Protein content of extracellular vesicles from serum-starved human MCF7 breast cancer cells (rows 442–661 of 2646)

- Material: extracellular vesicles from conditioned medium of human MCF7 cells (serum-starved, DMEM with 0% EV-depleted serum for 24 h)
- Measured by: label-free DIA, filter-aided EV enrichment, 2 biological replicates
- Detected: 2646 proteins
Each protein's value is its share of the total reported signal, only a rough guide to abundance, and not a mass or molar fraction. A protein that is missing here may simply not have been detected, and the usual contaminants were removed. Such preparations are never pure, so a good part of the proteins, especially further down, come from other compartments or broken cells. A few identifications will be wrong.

Gene name	Protein id	Name	Share (%)	Known location
VPS29	Q9UBQ0	Vacuolar protein sorting-associated protein 29	0.032	cytoplasm and membrane
SORD	Q00796	Sorbitol dehydrogenase	0.032	mitochondrion and cell projection
LTA4H	P09960	Leukotriene A-4 hydrolase	0.032	cytoplasm
LAMA5	O15230	Laminin subunit alpha-5	0.032	secreted and extracellular space
EPPK1	P58107	Epiplakin	0.032	cytoplasm and cytoskeleton
WFDC12	Q8WWY7	WAP four-disulfide core domain protein 12	0.032	secreted
GARS1	P41250	Glycine--tRNA ligase	0.032	cytoplasm and cell projection
SEC23A	Q15436	Protein transport protein Sec23A	0.032	cytoplasmic vesicle and copii-coated vesicle membrane
LMNB1	P20700	Lamin-B1	0.031	nucleus
ARRDC1	Q8N5I2	Arrestin domain-containing protein 1	0.031	cell membrane
MVD	P53602	Diphosphomevalonate decarboxylase	0.031	cytoplasm
EFTUD2	Q15029	116 kDa U5 small nuclear ribonucleoprotein component	0.031	nucleus
VTA1	Q9NP79	Vacuolar protein sorting-associated protein VTA1 homolog	0.031	cytoplasm and endosome membrane
GSDMA	Q96QA5	Gasdermin-A	0.031	cytoplasm and perinuclear region
PSMA7	O14818	Proteasome subunit alpha type-7	0.031	cytoplasm and nucleus
HNRNPAB	Q99729	Heterogeneous nuclear ribonucleoprotein A/B	0.031	nucleus and cytoplasm
PFN2	P35080	Profilin-2	0.031	cytoplasm and cytoskeleton
RCC1	P18754	Regulator of chromosome condensation	0.031	nucleus and chromosome
CBX5	P45973	Chromobox protein homolog 5	0.03	nucleus and chromosome
HMCN1	Q96RW7	Hemicentin-1	0.03	secreted and extracellular space
HSP90AB2P	Q58FF8	Putative heat shock protein HSP 90-beta 2	0.03	cytoplasm
GMPS	P49915	GMP synthase [glutamine-hydrolyzing]	0.03	cytoplasm and cytosol
ACTR1B	P42025	Beta-centractin	0.03	cytoplasm and cytoskeleton
CYFIP1	Q7L576	Cytoplasmic FMR1-interacting protein 1	0.03	cytoplasm and perinuclear region
CD151	P48509	CD151 antigen	0.03	cell membrane
EIF4A3	P38919	Eukaryotic initiation factor 4A-III	0.03	nucleus and cytoplasm
RNH1	P13489	Ribonuclease inhibitor	0.03	cytoplasm and nucleus
ACTL6A	O96019	Actin-like protein 6A	0.03	nucleus
TUFM	P49411	Elongation factor Tu, mitochondrial	0.029	mitochondrion
TBCB	Q99426	Tubulin-folding cofactor B	0.029	cytoplasm and cytoskeleton
DDX1	Q92499	ATP-dependent RNA helicase DDX1	0.029	nucleus and cytoplasm
DDX46	Q7L014	Probable ATP-dependent RNA helicase DDX46	0.029	nucleus and cajal body
NARS1	O43776	Asparagine--tRNA ligase, cytoplasmic	0.029	cytoplasm
ARPC2	O15144	Actin-related protein 2/3 complex subunit 2	0.029	cytoplasm and cytoskeleton
LAMB2	P55268	Laminin subunit beta-2	0.028	secreted and extracellular space
YWHAG	P61981	14-3-3 protein gamma	0.028	cytoplasm and cytosol
PSMD11	O00231	26S proteasome non-ATPase regulatory subunit 11	0.028	nucleus and cytoplasm
PSMA5	P28066	Proteasome subunit alpha type-5	0.028	cytoplasm and nucleus
PGM3	O95394	Phosphoacetylglucosamine mutase	0.028	
NUCKS1	Q9H1E3	Nuclear ubiquitous casein and cyclin-dependent kinase substrate 1	0.028	nucleus and chromosome
DHX15	O43143	ATP-dependent RNA helicase DHX15	0.028	nucleus and nucleolus
CDC37	Q16543	Hsp90 co-chaperone Cdc37	0.028	cytoplasm
HSPA4	P34932	Heat shock 70 kDa protein 4	0.028	cytoplasm
BRIP1	Q9BX63	Fanconi anemia group J protein	0.028	nucleus and cytoplasm
S100P	P25815	Protein S100-P	0.028	nucleus and cytoplasm
DDX23	Q9BUQ8	Probable ATP-dependent RNA helicase DDX23	0.028	nucleus and chromosome
NRAS	P01111	GTPase NRas	0.028	cell membrane and Golgi
HYDIN	Q4G0P3	Hydrocephalus-inducing protein homolog	0.028	cell projection and cilium
MUC5AC	P98088	Mucin-5AC	0.028	secreted
MAPK3	P27361	Mitogen-activated protein kinase 3	0.027	cytoplasm and nucleus
MAN1A1	P33908	Mannosyl-oligosaccharide 1,2-alpha-mannosidase IA	0.027	Golgi
VPS35	Q96QK1	Vacuolar protein sorting-associated protein 35	0.027	cytoplasm and membrane
TKFC	Q3LXA3	Triokinase/FMN cyclase	0.027	
BSG	P35613	Basigin	0.027	melanosome and cell membrane
GMPPB	Q9Y5P6	Mannose-1-phosphate guanylyltransferase catalytic subunit beta	0.027	cytoplasm
TWF1	Q12792	Twinfilin-1	0.027	cytoplasm and cytoskeleton
NAA15	Q9BXJ9	N-alpha-acetyltransferase 15, NatA auxiliary subunit	0.027	cytoplasm and nucleus
SPTAN1	Q13813	Spectrin alpha chain, non-erythrocytic 1	0.027	cytoplasm and cytoskeleton
SLC35B2	Q8TB61	Adenosine 3'-phospho 5'-phosphosulfate transporter 1	0.027	Golgi
TJP1	Q07157	Tight junction protein 1	0.027	cell membrane and cell junction
PTGFRN	Q9P2B2	Prostaglandin F2 receptor negative regulator	0.026	endoplasmic reticulum and Golgi
PAK2	Q13177	Serine/threonine-protein kinase PAK 2	0.026	cytoplasm and nucleus
SEC24C	P53992	Protein transport protein Sec24C	0.026	cytoplasmic vesicle and copii-coated vesicle membrane
PPP2CA	P67775	Serine/threonine-protein phosphatase 2A catalytic subunit alpha isoform	0.026	cytoplasm and nucleus
PRPF8	Q6P2Q9	Pre-mRNA-processing-splicing factor 8	0.026	nucleus
SF3B1	O75533	Splicing factor 3B subunit 1	0.026	nucleus
HMGB1	P09429	High mobility group protein B1	0.026	nucleus and chromosome
GAA	P10253	Lysosomal alpha-glucosidase	0.026	lysosome
COPG1	Q9Y678	Coatomer subunit gamma-1	0.026	cytoplasm and Golgi
KPNA4	O00629	Importin subunit alpha-3	0.026	cytoplasm and nucleus
SBDS	Q9Y3A5	Ribosome maturation protein SBDS	0.026	cytoplasm and nucleus
SF3B6	Q9Y3B4	Splicing factor 3B subunit 6	0.026	nucleus
YWHAH	Q04917	14-3-3 protein eta	0.026	
SNRNP200	O75643	U5 small nuclear ribonucleoprotein 200 kDa helicase	0.026	nucleus
DCXR	Q7Z4W1	L-xylulose reductase	0.026	membrane
HAT1	O14929	Histone acetyltransferase type B catalytic subunit	0.026	nucleus and mitochondrion
PSMD6	Q15008	26S proteasome non-ATPase regulatory subunit 6	0.026	
UGP2	Q16851	UTP--glucose-1-phosphate uridylyltransferase	0.026	cytoplasm
ARL3	P36405	ADP-ribosylation factor-like protein 3	0.026	Golgi and cytoplasm
EEF1B2	P24534	Elongation factor 1-beta	0.026	
KPNA2	P52292	Importin subunit alpha-1	0.026	cytoplasm and nucleus
WDR18	Q9BV38	WD repeat-containing protein 18	0.025	nucleus and nucleolus
MARS1	P56192	Methionine--tRNA ligase, cytoplasmic	0.025	cytoplasm and cytosol
ASF1A	Q9Y294	Histone chaperone ASF1A	0.025	nucleus and chromosome
MYH14	Q7Z406	Myosin-14	0.025	
DNAJB1	P25685	DnaJ homolog subfamily B member 1	0.025	cytoplasm and nucleus
NSUN2	Q08J23	RNA cytosine C(5)-methyltransferase NSUN2	0.025	nucleus and nucleolus
GLA	P06280	Alpha-galactosidase A	0.025	lysosome
RAP2B	P61225	Ras-related protein Rap-2b	0.025	recycling endosome membrane
EPCAM	P16422	Epithelial cell adhesion molecule	0.025	lateral cell membrane and cell junction
HYOU1	Q9Y4L1	Hypoxia up-regulated protein 1	0.025	endoplasmic reticulum
SEPTIN8	Q92599	Septin-8	0.025	cytoplasm and cytoskeleton
EIF4G1	Q04637	Eukaryotic translation initiation factor 4 gamma 1	0.025	cytoplasm and nucleus
DNAJC8	O75937	DnaJ homolog subfamily C member 8	0.025	nucleus
RPL9	P32969	Large ribosomal subunit protein uL6	0.025	cytoplasm
CDK1	P06493	Cyclin-dependent kinase 1	0.025	nucleus and cytoplasm
SHMT1	P34896	Serine hydroxymethyltransferase, cytosolic	0.025	cytoplasm
TPM3	P06753	Tropomyosin alpha-3 chain	0.025	cytoplasm and cytoskeleton
ACTA2/ACTG2	P62736	Actin, aortic smooth muscle	0.025	cytoplasm and cytoskeleton
CAND1	Q86VP6	Cullin-associated NEDD8-dissociated protein 1	0.025	cytoplasm and nucleus
RPL32	P62910	Large ribosomal subunit protein eL32	0.024	cytoplasm
RSL1D1	O76021	Ribosomal L1 domain-containing protein 1	0.024	nucleus and nucleolus
GYG1	P46976	Glycogenin-1	0.024	cytoplasm and nucleus
SNRPB	P14678	Small nuclear ribonucleoprotein-associated proteins B and B'	0.024	cytoplasm and cytosol
S100A14	Q9HCY8	Protein S100-A14	0.024	cytoplasm
RPL23A	P62750	Large ribosomal subunit protein uL23	0.024	cytoplasm and nucleus
EIF3F	O00303	Eukaryotic translation initiation factor 3 subunit F	0.024	cytoplasm
CCAR1	Q8IX12	Cell division cycle and apoptosis regulator protein 1	0.024	cytoplasm and perinuclear region
HSP90B1	P14625	Endoplasmin	0.024	endoplasmic reticulum and sarcoplasmic reticulum lumen
CLTA	P09496	Clathrin light chain A	0.024	cytoplasmic vesicle membrane and membrane
STIP1	P31948	Stress-induced-phosphoprotein 1	0.024	cytoplasm and nucleus
ANXA3	P12429	Annexin A3	0.024	
SLC44A2	Q8IWA5	Choline transporter-like protein 2	0.024	cell membrane and mitochondrion
SRM	P19623	Spermidine synthase	0.024	
DNMT1	P26358	DNA (cytosine-5)-methyltransferase 1	0.024	nucleus
TSG101	Q99816	Tumor susceptibility gene 101 protein	0.024	cytoplasm and early endosome membrane
IRGQ	Q8WZA9	Immunity-related GTPase family Q protein	0.024	lysosome and cytoplasmic vesicle
RALY	Q9UKM9	RNA-binding protein Raly	0.024	nucleus
SNX3	O60493	Sorting nexin-3	0.024	early endosome and cytoplasmic vesicle
PSMC6	P62333	26S proteasome regulatory subunit 10B	0.024	cytoplasm and nucleus
PARP1	P09874	Poly [ADP-ribose] polymerase 1	0.024	chromosome and nucleus
HID1	Q8IV36	Protein HID1	0.024	cytoplasm and Golgi
NUTF2	P61970	Nuclear transport factor 2	0.024	cytoplasm and cytosol
DDX42	Q86XP3	ATP-dependent RNA helicase DDX42	0.024	cytoplasm and nucleus
PPP2R2A	P63151	Serine/threonine-protein phosphatase 2A 55 kDa regulatory subunit B alpha isoform	0.024	
PFKL	P17858	ATP-dependent 6-phosphofructokinase, liver type	0.023	cytoplasm
PSME2	Q9UL46	Proteasome activator complex subunit 2	0.023	
CBR1	P16152	Carbonyl reductase [NADPH] 1	0.023	cytoplasm
EIF5B	O60841	Eukaryotic translation initiation factor 5B	0.023	cytoplasm
TARS1	P26639	Threonine--tRNA ligase 1, cytoplasmic	0.023	cytoplasm
MCM7	P33993	DNA replication licensing factor MCM7	0.023	nucleus and chromosome
CSDE1	O75534	Cold shock domain-containing protein E1	0.023	cytoplasm and stress granule
PSMB6	P28072	Proteasome subunit beta type-6	0.023	cytoplasm and nucleus
PTPRF	P10586	Receptor-type tyrosine-protein phosphatase F	0.023	membrane
RDX	P35241	Radixin	0.023	cell membrane and cytoplasm
API5	Q9BZZ5	Apoptosis inhibitor 5	0.023	nucleus and cytoplasm
HSPD1	P10809	60 kDa heat shock protein, mitochondrial	0.023	mitochondrion
HPRT1	P00492	Hypoxanthine-guanine phosphoribosyltransferase	0.023	cytoplasm
PGP	A6NDG6	Glycerol-3-phosphate phosphatase	0.023	
SCGB1D2	O95969	Secretoglobin family 1D member 2	0.023	secreted
NAPA	P54920	Alpha-soluble NSF attachment protein	0.023	cell membrane
SERPINB1	P30740	Leukocyte elastase inhibitor	0.023	secreted and cytoplasm
GANAB	Q14697	Neutral alpha-glucosidase AB	0.023	endoplasmic reticulum and Golgi
PEBP1	P30086	Phosphatidylethanolamine-binding protein 1	0.023	cytoplasm
EIF3D	O15371	Eukaryotic translation initiation factor 3 subunit D	0.023	cytoplasm
TOP1	P11387	DNA topoisomerase 1	0.023	nucleus and nucleolus
LYPLA1	O75608	Acyl-protein thioesterase 1	0.022	cytoplasm and cell membrane
SCGB1D1	O95968	Secretoglobin family 1D member 1	0.022	secreted
ADNP	Q9H2P0	Activity-dependent neuroprotector homeobox protein	0.022	nucleus and chromosome
DNAJA2	O60884	DnaJ homolog subfamily A member 2	0.022	membrane
WBP2	Q969T9	WW domain-binding protein 2	0.022	cytoplasm and nucleus
SSB	P05455	Lupus La protein	0.022	nucleus
NACA	E9PAV3	Nascent polypeptide-associated complex subunit alpha, muscle-specific form	0.022	cytoplasm and nucleus
TRIM25	Q14258	E3 ubiquitin/ISG15 ligase TRIM25	0.022	cytoplasm and stress granule
SRP68	Q9UHB9	Signal recognition particle subunit SRP68	0.022	cytoplasm and nucleus
CDK2	P24941	Cyclin-dependent kinase 2	0.022	cytoplasm and cytoskeleton
USP14	P54578	Ubiquitin carboxyl-terminal hydrolase 14	0.022	cytoplasm and cell membrane
COG3	Q96JB2	Conserved oligomeric Golgi complex subunit 3	0.022	Golgi
GNAI3	P08754	Guanine nucleotide-binding protein G(i) subunit alpha-3	0.022	cytoplasm and cell membrane
LAMP1	P11279	Lysosome-associated membrane glycoprotein 1	0.022	lysosome and endosome membrane
TLN1	Q9Y490	Talin-1	0.021	cell projection and ruffle membrane
NSF	P46459	Vesicle-fusing ATPase	0.021	cytoplasm
CRIP2	P52943	Cysteine-rich protein 2	0.021	
QARS1	P47897	Glutamine--tRNA ligase	0.021	cytoplasm and cytosol
SEC31A	O94979	Protein transport protein Sec31A	0.021	cytoplasm and cytoplasmic vesicle
ASAH1	Q13510	Acid ceramidase	0.021	lysosome and secreted
RHOC	P08134	Rho-related GTP-binding protein RhoC	0.021	cell membrane and cleavage furrow
MAD2L1	Q13257	Mitotic spindle assembly checkpoint protein MAD2A	0.021	nucleus and chromosome
IARS1	P41252	Isoleucine--tRNA ligase, cytoplasmic	0.021	cytoplasm and cytosol
IGFBP5	P24593	Insulin-like growth factor-binding protein 5	0.021	secreted and cytoplasm
GGCT	O75223	Gamma-glutamylcyclotransferase	0.021	
APEX1	P27695	DNA repair nuclease/redox regulator APEX1	0.021	nucleus and nucleolus
ESD	P10768	S-formylglutathione hydrolase	0.021	cytoplasm and cytoplasmic vesicle
SRSF10	O75494	Serine/arginine-rich splicing factor 10	0.021	nucleus and cytoplasm
LSR	Q86X29	Lipolysis-stimulated lipoprotein receptor	0.021	cell membrane and cell junction
HTRA1	Q92743	Serine protease HTRA1	0.021	cell membrane and secreted
EPS8L2	Q9H6S3	Epidermal growth factor receptor kinase substrate 8-like protein 2	0.021	cytoplasm and cell projection
HTATSF1	O43719	17S U2 SnRNP complex component HTATSF1	0.021	nucleus and chromosome
ADAMTS19	Q8TE59	A disintegrin and metalloproteinase with thrombospondin motifs 19	0.021	secreted and extracellular space
RTN3	O95197	Reticulon-3	0.021	endoplasmic reticulum and Golgi
HEXA	P06865	Beta-hexosaminidase subunit alpha	0.021	lysosome
HNRNPH3	P31942	Heterogeneous nuclear ribonucleoprotein H3	0.021	nucleus
HMBS	P08397	Porphobilinogen deaminase	0.021	cytoplasm and cytosol
CLUH	O75153	Clustered mitochondria protein homolog	0.021	cytoplasm and cytoplasmic granule
SMARCB1	Q12824	SWI/SNF-related matrix-associated actin-dependent regulator of chromatin subfamily B member 1	0.02	nucleus
HSPG2	P98160	Basement membrane-specific heparan sulfate proteoglycan core protein	0.02	secreted and extracellular space
RPS12	P25398	Small ribosomal subunit protein eS12	0.02	cytoplasm and nucleus
FARSB	Q9NSD9	Phenylalanine--tRNA ligase beta subunit	0.02	cytoplasm
SMS	P52788	Spermine synthase	0.02	
LIN7C	Q9NUP9	Protein lin-7 homolog C	0.02	cell membrane and basolateral cell membrane
ATP1B1	P05026	Sodium/potassium-transporting ATPase subunit beta-1	0.02	cell membrane and apical cell membrane
HNRNPDL	O14979	Heterogeneous nuclear ribonucleoprotein D-like	0.02	nucleus and cytoplasm
FAU	P62861	Ubiquitin-like FUBI-ribosomal protein eS30 fusion protein	0.02	cytoplasm and nucleus
BLVRA	P53004	Biliverdin reductase A	0.02	cytoplasm and cytosol
RPA1	P27694	Replication protein A 70 kDa DNA-binding subunit	0.02	nucleus and pml body
PSMD5	Q16401	26S proteasome non-ATPase regulatory subunit 5	0.02	
BLVRB	P30043	Flavin reductase (NADPH)	0.02	cytoplasm
PSMC3	P17980	26S proteasome regulatory subunit 6A	0.02	cytoplasm and nucleus
TIAL1	Q01085	Nucleolysin TIAR	0.02	nucleus and cytoplasm
CTTN	Q14247	Src substrate cortactin	0.02	cytoplasm and cytoskeleton
VIM	P08670	Vimentin	0.02	cytoplasm and cytoskeleton
HEATR6	Q6AI08	HEAT repeat-containing protein 6	0.02	
KHSRP	Q92945	Far upstream element-binding protein 2	0.02	nucleus and cytoplasm
WASF2	Q9Y6W5	Actin-binding protein WASF2	0.02	cytoplasm and cytoskeleton
HDLBP	Q00341	Vigilin	0.02	cytoplasm and nucleus
ATP6V1B2	P21281	V-type proton ATPase subunit B, brain isoform	0.02	apical cell membrane and melanosome
MDH1	P40925	Malate dehydrogenase, cytoplasmic	0.02	cytoplasm and cytosol
HNRNPH2	P55795	Heterogeneous nuclear ribonucleoprotein H2	0.02	nucleus and nucleoplasm
HNRNPUL1	Q9BUJ2	Heterogeneous nuclear ribonucleoprotein U-like protein 1	0.019	nucleus
SEPTIN2	Q15019	Septin-2	0.019	cytoplasm and cytoskeleton
CKM	P06732	Creatine kinase M-type	0.019	cytoplasm
HAL	P42357	Histidine ammonia-lyase	0.019	
NAGK	Q9UJ70	N-acetyl-D-glucosamine kinase	0.019	
RBM39	Q14498	RNA-binding protein 39	0.019	nucleus
SERPINA12	Q8IW75	Serpin A12	0.019	secreted
GSTP1	P09211	Glutathione S-transferase P	0.019	cytoplasm and mitochondrion
COL5A1	P20908	Collagen alpha-1(V) chain	0.019	secreted and extracellular space
TACSTD2	P09758	Tumor-associated calcium signal transducer 2	0.019	membrane
PSME3	P61289	Proteasome activator complex subunit 3	0.019	nucleus and cytoplasm
L1RE1	Q9UN81	LINE-1 retrotransposable element ORF1 protein	0.019	nucleus and nucleolus